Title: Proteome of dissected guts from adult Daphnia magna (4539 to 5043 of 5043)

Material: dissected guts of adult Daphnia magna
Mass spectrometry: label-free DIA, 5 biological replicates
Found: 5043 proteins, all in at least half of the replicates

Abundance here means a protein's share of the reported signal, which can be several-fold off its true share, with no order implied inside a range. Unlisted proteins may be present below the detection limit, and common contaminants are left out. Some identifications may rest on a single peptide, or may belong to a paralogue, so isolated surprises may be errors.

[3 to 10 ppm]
Gene name	Protein
APZ42_001588	ANK_REP_REGION domain-containing protein
APZ42_001625	Uncharacterized protein
APZ42_001699	Putative Moesin/ezrin/radixin 1
APZ42_001718	Peptidase S1 domain-containing protein
APZ42_001862	Ubiquitin-conjugating enzyme E2 Q2
APZ42_002066	4-coumarate--CoA ligase 3
APZ42_002100	Uncharacterized protein
APZ42_002189	Uncharacterized protein
APZ42_002410	Uncharacterized protein
APZ42_003352	Coactosin-like protein
APZ42_003987	NFX1-type zinc finger-containing protein
APZ42_004365	Btb/poz domain-containing protein
APZ42_004394	Putative Kanadaptin
APZ42_004492	DWNN domain-containing protein
APZ42_004544	Bru-2
APZ42_004594	Uncharacterized protein
APZ42_005066	Protein kinase domain-containing protein
APZ42_006341	ANK_REP_REGION domain-containing protein
APZ42_006697	Transportin-3
APZ42_007053	Protein kinase domain-containing protein
APZ42_007357	Beta-actin protein 2
APZ42_008972	Uncharacterized protein
APZ42_009511	Dicer dsRNA-binding fold domain-containing protein
APZ42_010850	Putative Vitellogenin receptor
APZ42_010857	Palmitoyltransferase
APZ42_011042	D-2-hydroxyglutarate dehydrogenase, mitochondrial
APZ42_011078	Seryl-tRNA synthetase
APZ42_011136	NTF2-related export protein 1
APZ42_011141	Lateral signaling target protein 2 homolog
APZ42_011181	Autophagy-related protein 13
APZ42_011195	Regulatory-associated protein of mTOR
APZ42_011286	Nuclear receptor 2C2-associated protein
APZ42_011385	GAS2 protein 1
APZ42_011487	Iron-sulfur cluster assembly 1, mitochondrial
APZ42_011514	Putative Peritrophic matrix protein
APZ42_011724	Cyclin-dependent kinase 9
APZ42_011883	F-box/LRR-repeat protein
APZ42_012018	Putative Adhesion G protein-coupled receptor B3
APZ42_012047	Limbic system-associated membrane protein
APZ42_012127	Integrator complex subunit 5
APZ42_012150	Smg4_UPF3 domain-containing protein
APZ42_012184	Nucleolar protein
APZ42_012200	Monocarboxylate transporter 12
APZ42_012439	Putative Coiled-coil domain-containing protein
APZ42_012558	FAM73B protein
APZ42_012653	Uncharacterized protein
APZ42_012662	Mitogen-activated protein kinase kinase kinase 7-interacting protein 2
APZ42_012776	Putative Centromere protein K
APZ42_012883	GPI mannosyltransferase 1
APZ42_013124	Protein SZT2
APZ42_013274	Zwilch
APZ42_013393	Solute carrier family 35 member F6
APZ42_013400	Formimidoyltransferase-cyclodeaminase
APZ42_013907	DNA-directed RNA polymerase subunit
APZ42_013954	Fibronectin type-III domain-containing protein
APZ42_013976	Uncharacterized protein
APZ42_014114	Double-stranded RNA-specific editase B2
APZ42_014119	Zinc finger BED domain-containing protein 1
APZ42_014127	Zinc finger protein
APZ42_014165	Protein-tyrosine-phosphatase
APZ42_014179	Putative RNA-binding protein MEX3D
APZ42_014245	FAD synthase
APZ42_014340	Myotrophin
APZ42_014777	MrgBP
APZ42_014781	Putative tRNA dimethylallyltransferase
APZ42_014820	Coiled-coil-helix-coiled-coil-helix domain-containing protein 1
APZ42_014880	Tetratricopeptide repeat protein
APZ42_014984	O-glucosyltransferase rumi
APZ42_015163	Cornichon related protein
APZ42_015194	NF-X1-type zinc finger protein NFXL1
APZ42_015224	Condensin complex subunit 2
APZ42_015253	JmjC domain-containing histone demethylase 2
APZ42_015266	RNA-binding protein orb2
APZ42_015274	Uncharacterized protein
APZ42_015541	Stathmin-3
APZ42_015763	Uncharacterized protein
APZ42_015794	Receptor-interacting serine/threonine-protein kinase 4
APZ42_015817	Heme oxygenase
APZ42_015942	PH and SEC7 domain-containing protein
APZ42_016100	Putative Leucine-rich repeat-containing protein 3
APZ42_016149	Putative Outspread protein
APZ42_016188	Sorting nexin-13
APZ42_016320	Biogenesis of lysosome-related organelles complex 1 subunit 5
APZ42_016361	Uncharacterized protein
APZ42_016547	A-kinase anchor protein 17A
APZ42_016638	Superoxide dismutase
APZ42_016714	Solute carrier family 25 member
APZ42_016882	Colon cancer-associated protein mic1
APZ42_016991	Tudor domain-containing protein
APZ42_017491	HRDC domain-containing protein
APZ42_017520	RNA helicase
APZ42_017558	Chitin binding peritrophin-A
APZ42_017601	Carboxypeptidase D
APZ42_017622	CCAAT/enhancer-binding protein
APZ42_017809	Uncharacterized protein
APZ42_017816	AAR2 splicing factor homolog
APZ42_018002	CCR4-NOT transcription complex subunit 11
APZ42_018046	Uncharacterized protein
APZ42_018313	Uncharacterized protein
APZ42_018326	Uncharacterized protein
APZ42_018498	RNA polymerase-associated protein Rtf1
APZ42_018519	TLDc domain-containing protein
APZ42_018799	F-box/LRR-repeat protein
APZ42_018919	GRIP1-associated protein
APZ42_019073	Ubiquitin-like protein
APZ42_019414	Cytochrome P450 26C1
APZ42_019418	E3 SUMO-protein ligase NSE2
APZ42_019532	Biogenesis of lysosome-related organelles complex 1 subunit 1
APZ42_019619	C1q and tumor necrosis factor-related protein 3-like protein
APZ42_019638	Chorion peroxidase
APZ42_019657	AlkB
APZ42_019662	Short-chain dehydrogenase/reductase
APZ42_019727	Protein partner of snf-like protein
APZ42_019739	Cytospin-A
APZ42_019828	Vitamin-K-epoxide reductase (warfarin-sensitive)
APZ42_019853	Nuclear receptor corepressor
APZ42_019863	Putative Longitudinals lackingprotein
APZ42_019866	Putative Tif-IA
APZ42_019914	NEDD8 ultimate buster 1
APZ42_019974	NAD-dependent protein deacylase
APZ42_020012	MOB kinase activator 1B
APZ42_020160	Putative Zinc finger MYM-type protein 4
APZ42_020165	2-(3-amino-3-carboxypropyl)histidine synthase subunit 2
APZ42_020183	Contactin associated protein 1-like protein
APZ42_020193	Protein Churchill
APZ42_020314	FSA_C domain-containing protein
APZ42_020548	Furin Protease 2
APZ42_020560	N6-adenosine-methyltransferase 70 kDa subunit
APZ42_020571	WD repeat-containing 41-like protein
APZ42_020645	Uncharacterized protein
APZ42_020792	RNA-binding protein
APZ42_020865	Protein-tyrosine-phosphatase
APZ42_020932	GTPase Era, mitochondrial
APZ42_020951	ADP-ribosyl cyclase/cyclic ADP-ribose hydrolase
APZ42_021050	Methylmalonic aciduria type A protein, mitochondrial
APZ42_021088	Uncharacterized protein
APZ42_021138	General transcription factor IIH subunit 1
APZ42_021218	Defective in cullin neddylation protein
APZ42_021872	Zinc finger protein 207
APZ42_022002	Heat shock factor protein
APZ42_022032	Uncharacterized protein
APZ42_022184	No long nerve cord, isoform C
APZ42_022378	tRNA-dihydrouridine synthase 1
APZ42_022523	Calcium homeostasis endoplasmic reticulum protein
APZ42_022524	TAPT1 protein
APZ42_022562	Nucleosome-remodeling factor subunit NURF301
APZ42_022622	Acetyl-CoA acetyltransferase, cytosolic
APZ42_022637	SET domain-containing protein
APZ42_022685	Putative Hamartin
APZ42_022728	4-hydroxyphenylpyruvate dioxygenase
APZ42_022762	39S ribosomal protein L50, mitochondrial
APZ42_022927	Baculoviral IAP repeat-containing protein 6
APZ42_023200	Putative Sestrin-1
APZ42_023421	RBR-type E3 ubiquitin transferase
APZ42_023442	Kinase C delta type
APZ42_023511	Protein FAM177A1
APZ42_023630	tRNA:m(4)X modification enzyme TRM13
APZ42_023635	Ran-binding 9-like protein
APZ42_023748	Tyrosine-protein kinase
APZ42_023754	Rabenosyn-5
APZ42_023763	Transmembrane protein 68
APZ42_024020	Uncharacterized protein
APZ42_024033	Uncharacterized protein
APZ42_024059	Unconventional myosin-XIX
APZ42_024219	Protein kinase domain-containing protein
APZ42_024257	Copine-5 copine v
APZ42_024365	Putative RNA pseudouridylate synthase domain-containing protein 2
APZ42_024368	Rap1 GTPase-activating protein 2
APZ42_024452	U1-type domain-containing protein
APZ42_024872	2-oxoglutarate and iron-dependent oxygenase domain-containing protein
APZ42_024907	Glycosyltransferase 25 family member
APZ42_024909	PHD finger protein
APZ42_025182	Peptidase S1 domain-containing protein
APZ42_025275	Putative Connector enhancer of kinase suppressor of ras 1
APZ42_025517	Cysteinyl-tRNA synthetase
APZ42_025597	Eukaryotic translation initiation factor 2-alpha kinase
APZ42_025685	Major facilitator superfamily domain-containing protein 6
APZ42_025711	Arginine N-methyltransferase
APZ42_025752	SH3 and multiple ankyrin repeat domains protein
APZ42_025760	Spermatogenesis-associated 5 protein 1-like protein
APZ42_025851	Homogentisate 1,2-dioxygenase
APZ42_025904	Complexin
APZ42_025922	Scavenger receptor class B member 1
APZ42_026033	Immunoglobulin-binding protein 1
APZ42_026331	Elongator complex protein 5
APZ42_026334	Rho GTPase-activating-like protein
APZ42_026734	Guanylate cyclase
APZ42_026811	Nuclear protein MDM1
APZ42_026816	Peripheral plasma membrane protein CASK
APZ42_026851	PKC-potentiated PP1 inhibitory protein
APZ42_026865	Janus A-like protein
APZ42_026983	Superoxide dismutase
APZ42_027027	NACHT domain-containing protein
APZ42_027044	Sodium-independent sulfate anion transporter
APZ42_027091	Polypyrimidine tract-binding protein 2
APZ42_027139	Putative Rho guanine nucleotide exchange factor
APZ42_027250	Structural maintenance of chromosomes protein
APZ42_027252	Phosphatidylinositide phosphatase SAC2
APZ42_027296	Transcription initiation factor TFIID subunit
APZ42_027303	Retinoid x receptor
APZ42_027438	Transmembrane protein 188
APZ42_027512	Mitochondrial folate transporter/carrier
APZ42_027606	Isoleucyl-tRNA synthetase
APZ42_027633	RNA helicase
APZ42_027666	Putative Stretchin-Mlck
APZ42_028026	Williams-Beuren syndrome chromosomal region 27 protein
APZ42_028101	Leukocyte receptor cluster member
APZ42_028211	Exostosin-1
APZ42_028248	RNA-binding protein Luc7 1
APZ42_028361	Cell growth-regulating nucleolar-like protein
APZ42_028407	Putative N-acetylglucosamine-6-sulfatase
APZ42_028445	Shifted protein
APZ42_028482	ATP-dependent RNA Helicase DHX33
APZ42_028523	Bis(5'-adenosyl)-triphosphatase
APZ42_028576	Glucose-6-phosphate 1-epimerase
APZ42_028580	ARF-GAP with dual PH domain-containing protein 1
APZ42_028837	RAB3GAP2_C domain-containing protein
APZ42_029010	Peptidyl-alpha-hydroxyglycine alpha-amidating lyase 2
APZ42_029110	Alkylated DNA repair protein alkB homolog 8
APZ42_029113	tRNA pseudouridine synthase
APZ42_029154	Translation initiation factor IF-2
APZ42_029234	[Histone H4]-N-methyl-L-lysine(20) N-methyltransferase
APZ42_029283	Presenilin
APZ42_029339	Apoptosis-resistant E3 ubiquitin protein ligase
APZ42_029428	Putative Sentrin-specific Protease
APZ42_029431	Putative Suppressor of sable
APZ42_029461	Protein SHQ1 homolog
APZ42_029534	Putative Ubiquitin conjugation factor E4 A
APZ42_029815	Phenazine biosynthesis domain-containing-like protein
APZ42_030083	Uncharacterized protein
APZ42_030115	Putative Kanadaptin
APZ42_030249	Putative Vacuolar protein sorting-associated protein 13B
APZ42_030443	Putative Nibrin
APZ42_030515	Folate receptor gamma
APZ42_030522	Uncharacterized protein
APZ42_030525	Peroxin 2
APZ42_030655	Putative Zinc finger protein
APZ42_030689	Activator of basal transcription 1
APZ42_030796	RNA 3'-terminal phosphate cyclase
APZ42_030817	Trypsin alpha
APZ42_030844	Non-specific serine/threonine protein kinase
APZ42_030968	Ubiquitin-conjugating enzyme E2 T
APZ42_030990	Disintegrin and metalloproteinase domain-containing protein
APZ42_030993	Polypeptide N-acetylgalactosaminyltransferase
APZ42_031431	UPF0183 protein
APZ42_031584	Putative Tyrosine-protein kinase Wsck
APZ42_031732	Tyrosine-protein kinase
APZ42_031776	Putative TIMEOUT/TIM-2 protein
APZ42_031795	Alpha-catenin related
APZ42_031949	DEP domain-containing protein 5
APZ42_032150	Alkaline phosphatase
APZ42_032296	UPAR/Ly6 domain-containing protein
APZ42_032379	Polymerase Delta-interacting protein 2
APZ42_032503	Protein YIPF4
APZ42_032530	Translation initiation factor IF-3, mitochondrial
APZ42_032550	DnaJ subfamily C member
APZ42_032660	BUD13 homolog
APZ42_032699	Putative Glutaredoxin domain-containing cysteine-rich protein 1
APZ42_032832	Late secretory pathway protein AVL9
APZ42_032861	Mediator complex subunit 24
APZ42_033185	Centromere protein I
APZ42_033259	Cation efflux protein/ zinc transporter
APZ42_033261	Nuclear envelope integral membrane protein 1
APZ42_033284	E3 ubiquitin-protein ligase pellino
APZ42_033358	Inhibitor of nuclear factor kappa-B kinase subunit epsilon
APZ42_033632	Btb/poz domain-containing protein
APZ42_033713	Coiled-coil domain-containing protein 28B
APZ42_033773	28S ribosomal protein S35, mitochondrial
APZ42_033832	Hemocyte protein-glutamine gamma-glutamyltransferase
APZ42_033986	Integrator complex subunit 9
APZ42_034131	Structural maintenance of chromosomes protein 5
APZ42_034172	Putative Poly-specific ribonuclease PARN
APZ42_034387	Protein spinster
APZ42_034556	Sugar phosphate phosphatase
EOG090X01MR	Nuclear pore complex protein
EOG090X02QS	EOG090X02QS
EOG090X05NC	Sorting nexin
EOG090X05V1	Small ribosomal subunit protein mS29
EOG090X07I2	mRNA cap guanine-N7 methyltransferase
EOG090X07XQ	EOG090X07XQ
EOG090X09KD	Cyclin K-like protein
EOG090X0AQP	EOG090X0AQP
EOG090X0C3Y	Protein BCCIP homolog
EOG090X0CJG	Holocytochrome c-type synthase
EOG090X0CKJ	Mediator of RNA polymerase II transcription subunit 18
EOG090X0CTK	Transmembrane protein 147
EOG090X0CWG	EOG090X0CWG
EOG090X0DK6	Coiled-coil domain-containing protein
EOG090X0IJO	EOG090X0IJO
EOG090X0LBP	DNA-directed RNA polymerase I subunit D
EOG090X0N2I	EOG090X0N2I
MED15	Mediator of RNA polymerase II transcription subunit 15
MED20	Mediator of RNA polymerase II transcription subunit 20
SeGPx	Selenium-dependent glutathione peroxidase

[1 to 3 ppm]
Gene	Protein name
APZ42_001500	Uncharacterized protein
APZ42_001557	DNA-(apurinic or apyrimidinic site) endonuclease
APZ42_001599	Uncharacterized protein
APZ42_002740	CCA tRNA nucleotidyltransferase-like protein
APZ42_005417	Uncharacterized protein
APZ42_006213	Uncharacterized protein
APZ42_006555	Putative ATP-dependent RNA Helicase spindle-E
APZ42_007224	ANK_REP_REGION domain-containing protein
APZ42_007877	Protein kinase domain-containing protein
APZ42_008071	Btb/poz domain-containing protein
APZ42_010931	TIMELESS-interacting protein
APZ42_011135	Aladin
APZ42_011202	Transcription initiation factor IIE subunit beta
APZ42_011303	Sodium-dependent phosphate transport protein 2B
APZ42_011335	Anoctamin
APZ42_011344	RING-type E3 ubiquitin transferase
APZ42_011384	Neurogenic locus protein delta
APZ42_011596	Syntaxin-17
APZ42_011919	Germinal-center associated nuclear-like protein
APZ42_011929	Cyclin-D1-binding protein
APZ42_011965	ABC transporter
APZ42_012034	GTP cyclohydrolase 1
APZ42_012041	WD repeat-containing protein 76
APZ42_012232	Procollagen-lysine,2-oxoglutarate 5-dioxygenase
APZ42_012425	Kinase suppressor of Ras 1
APZ42_012427	E3 ubiquitin-protein ligase RNF13
APZ42_012508	non-specific serine/threonine protein kinase
APZ42_012648	Uncharacterized protein
APZ42_012784	Uncharacterized protein
APZ42_012801	IRK domain-containing protein
APZ42_012841	Doublecortin-like and CAM kinase-like protein
APZ42_012852	Peptidase S1 domain-containing protein
APZ42_013011	Replication protein a kDa dna-binding subunit
APZ42_013599	Ubiquitin carboxyl-terminal hydrolase
APZ42_013620	DNA-dependent protein kinase catalytic subunit
APZ42_013660	Fatty acid hydroxylase domain-containing protein 2
APZ42_013723	Pol-like protein
APZ42_013754	COP9 signalosome complex subunit
APZ42_013837	Centromere protein L
APZ42_013898	Alpha-and gamma-adaptin-binding protein p34
APZ42_014123	Cilia-and flagella-associated protein 57
APZ42_014238	Poly(ADP-ribose) glycohydrolase
APZ42_014343	Putative Triple functional domain protein
APZ42_014475	Dolichyl-phosphate-mannose--protein mannosyltransferase
APZ42_014833	Nucleolar protein 9
APZ42_014922	Uncharacterized protein
APZ42_015146	Putative Zinc finger MYND domain-containing protein 10/sw
APZ42_015170	tRNA wybutosine-synthesizing protein 3 homolog
APZ42_015226	Bromodomain-containing protein
APZ42_015273	Histone RNA hairpin-binding protein
APZ42_015468	Putative Integrin alpha-ps
APZ42_015592	Muscle-specific protein
APZ42_015626	Protein FAM50 homolog
APZ42_015739	Integrator 2
APZ42_015882	NADPH--cytochrome P450 reductase protein
APZ42_015931	ARF-GAP with coiled-coil
APZ42_016057	SSXT domain-containing protein
APZ42_016071	Uncharacterized protein
APZ42_016096	Protein FRG1
APZ42_016401	CAS1 domain-containing protein
APZ42_016506	Lipid phosphate phosphatase PPAPDC3
APZ42_016884	Uncharacterized protein
APZ42_017077	Replication termination factor 2
APZ42_017150	Transmembrane protein
APZ42_017163	Hexosyltransferase
APZ42_017329	Nuclear distribution protein nudE 1
APZ42_017354	Uncharacterized protein
APZ42_017454	Cytokine-inducible SH2-containing protein
APZ42_017494	Uncharacterized protein
APZ42_018005	Phosphorylated adapter RNA export protein
APZ42_018150	ATP-binding cassette sub-family A member
APZ42_018284	RUN and FYVE domain-containing protein
APZ42_018400	Transporter
APZ42_018430	Uncharacterized protein
APZ42_018562	SLIT-ROBO Rho GTPase-activating 1-like protein
APZ42_018811	Uncharacterized protein
APZ42_018879	Pickpocket 9
APZ42_019008	GDT1 family protein
APZ42_019014	Transmembrane protein 9
APZ42_019022	Peptide-O-fucosyltransferase
APZ42_019141	Putative Regulation of nuclear pre-mRNA domain-containing protein 1B
APZ42_019359	Protein GCC88
APZ42_019452	Upstream-binding 1-like protein
APZ42_019656	Protein SMG9
APZ42_020029	C1q domain-containing protein
APZ42_020237	C1q adipose specific-like protein
APZ42_020321	Corepressor interacting with RBPJ
APZ42_020362	Putative Actin-binding protein anillin
APZ42_020415	WW domain-containing adapter protein with coiled-coil
APZ42_020499	Protein-serine/threonine kinase
APZ42_020642	Groucho-like protein
APZ42_020649	Protein kinase C-binding protein 1
APZ42_020666	MYND-type domain-containing protein
APZ42_020877	Transformation/transcription domain-associated protein
APZ42_021288	Putative Forkhead box protein O
APZ42_021444	Vacuolar protein sorting-associated protein 41 homolog
APZ42_021785	Phosphohydroxythreonine aminotransferase
APZ42_022154	39S ribosomal protein L33, mitochondrial
APZ42_022525	Geranylgeranyl transferase type I subunit beta
APZ42_022735	Mediator of RNA polymerase II transcription subunit 13
APZ42_023013	Putative Peptide transporter family 1
APZ42_023088	Uncharacterized protein
APZ42_023254	NAD(P)H-hydrate epimerase
APZ42_023675	Uncharacterized protein
APZ42_023684	Bifunctional polynucleotide phosphatase/kinase
APZ42_023704	Dolichyl-phosphate-mannose--protein mannosyltransferase
APZ42_024860	Hsp70/Hsp90 organizing-like protein
APZ42_025280	Cyclin dependent kinase 19 variant
APZ42_025326	Kinase
APZ42_025327	Putative Zinc finger C2HC domain-containing protein 1A
APZ42_025541	Protein lin-9
APZ42_025544	Ubiquitin domain-containing protein UBFD1
APZ42_025834	40S ribosomal protein S12
APZ42_026195	Putative Transcriptional repressor p66-beta
APZ42_026238	Pleckstrin domain-containing family G member
APZ42_026539	Pre-mRNA-splicing factor 38
APZ42_026681	Coiled-coil domain-containing protein 16
APZ42_026714	Uncharacterized protein
APZ42_026809	Holocytochrome c-type synthase
APZ42_027046	Chloride anion exchanger
APZ42_027161	RING-type domain-containing protein
APZ42_027195	Uncharacterized protein
APZ42_027336	RING-type E3 ubiquitin transferase
APZ42_027513	Lysozyme
APZ42_027628	Death-associated protein kinase 2
APZ42_028037	Vacuolar protein-sorting-associated protein 36
APZ42_028098	Glycosyltransferase family 92 protein
APZ42_028237	Moesin/ezrin/radixin homolog 1
APZ42_028257	F-box/LRR-repeat protein
APZ42_028327	Cell division protein kinase 7
APZ42_028328	SURP and G-patch domain-containing protein
APZ42_028355	Mini-chromosome maintenance complex-binding protein
APZ42_028364	Sphingosine 1-phosphate receptor 3-like protein
APZ42_028578	F-box only protein 9
APZ42_028627	BRCA1-associated protein
APZ42_028739	Cytochrome P450 305a1
APZ42_029214	BLOC-1-related complex subunit 5
APZ42_029457	Putative Palmitoyltransferase
APZ42_029630	C2H2-type domain-containing protein
APZ42_029766	Wings apart protein
APZ42_029832	COMM domain-containing protein
APZ42_030021	Fruitfly PA-like protein
APZ42_030254	Uncharacterized protein
APZ42_030599	UPF0538 protein
APZ42_030748	Histone acetyltransferase
APZ42_030930	B-cell lymphoma 9 beta-catenin binding domain-containing protein
APZ42_030951	Gamma-cystathionase
APZ42_031480	Uncharacterized protein
APZ42_031735	Relative of woc, isoform C
APZ42_031744	RING-box protein
APZ42_031799	Coiled-coil domain-containing protein
APZ42_031911	DUF3730 domain-containing protein
APZ42_031950	Zinc finger protein ubi-d4
APZ42_032064	Uncharacterized protein
APZ42_032305	Geranylgeranyl transferase type-2 subunit beta
APZ42_032340	Uncharacterized protein
APZ42_032519	Synembryn
APZ42_032522	Succinate dehydrogenase assembly factor 2, mitochondrial
APZ42_032568	Protein quiver
APZ42_032695	Putative Hml
APZ42_032732	WD repeat domain phosphoinositide-interacting protein
APZ42_032736	Putative Ubiquitin carboxyl-terminal hydrolase 15
APZ42_032830	Elongation factor G, mitochondrial
APZ42_032856	Acetyl-coenzyme A synthetase 2, mitochondrial-like protein
APZ42_032933	Tuberous sclerosis 2-like protein
APZ42_033084	Mitochondrial pyruvate carrier 1
APZ42_033269	Putative Serine/threonine-protein kinase STE20
APZ42_033631	PH domain-containing protein
APZ42_033656	Sorting nexin-30
APZ42_033883	Putative Epithelial splicing regulatory protein
APZ42_034129	Moesin/ezrin/radixin homolog 1
APZ42_034137	Uncharacterized protein
APZ42_034344	TBC1 domain family member 24
APZ42_034390	Protein spinster
EOG090X00FC	ADP-ribosyl cyclase/cyclic ADP-ribose hydrolase
EOG090X013U	EOG090X013U
EOG090X0143	Regulator of nonsense transcripts 2
EOG090X0205	SOSS complex subunit A homolog
EOG090X04G7	Conserved oligomeric Golgi complex subunit 8
EOG090X04Y3	EOG090X04Y3
EOG090X0CKL	EOG090X0CKL
EOG090X0DHL	EOG090X0DHL
EOG090X0DX5	Mediator of RNA polymerase II transcription subunit 4
EOG090X0EJQ	Alpha N-terminal protein methyltransferase 1
EOG090X0FVK	EOG090X0FVK
EOG090X0HOM	Ubiquitinyl hydrolase 1
EOG090X0LFN	EOG090X0LFN
LSM5	U6 snRNA-associated Sm-like protein LSm5

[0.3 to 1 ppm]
Gene	Description
APZ42_002939	Putative Xmas-2 protein
APZ42_006167	Histone H2A
APZ42_011378	Putative Zinc finger protein 652
APZ42_012235	Peptidylprolyl isomerase
APZ42_013896	Putative Pituitary homeobox 2
APZ42_014604	RRM domain-containing protein
APZ42_014770	tRNA dimethylallyltransferase
APZ42_015857	Putative ADAMTS protein 3
APZ42_017894	Putative Estradiol 17-beta-dehydrogenase 12
APZ42_018068	UPF0663 transmembrane protein
APZ42_018754	3'-5' exoribonuclease
APZ42_018785	Ghrelin O-acyltransferase
APZ42_021012	Macoilin-1
APZ42_022331	Interferon-induced helicase C domain-containing 1-like protein
APZ42_022688	Semaphorin-1A
APZ42_025206	Vacuolar fusion protein MON1 homolog
APZ42_025762	Transmembrane protein 184B
APZ42_027187	Tripartite motif-containing protein 2
APZ42_027251	Putative Asator
APZ42_028246	KN motif and ankyrin repeat domain-containing protein
APZ42_030512	E3 ubiquitin-protein ligase KCMF1
APZ42_032642	Nuclear hormone receptor HR96
HR97a	Hormone receptor-like 97a